Title: Proteus mirabilis 2-succinyl-5-enolpyruvyl-6-hydroxy-3-cyclohexene-1-carboxylate synthase (menD)

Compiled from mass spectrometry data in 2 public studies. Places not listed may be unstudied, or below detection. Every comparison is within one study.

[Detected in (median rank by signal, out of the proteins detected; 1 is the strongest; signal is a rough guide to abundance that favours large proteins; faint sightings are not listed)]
  cultured cells; no. 690 of 1700 (1 study)
  biofilm (Proteus mirabilis with Escherichia coli with Enterococcus faecalis); no. 1600 of 5700 (1 study)
  biofilm (Proteus mirabilis with Enterococcus faecalis); no. 1600 of 5000 (1 study)
  biofilm (Proteus mirabilis with Escherichia coli); no. 1700 of 5300 (1 study)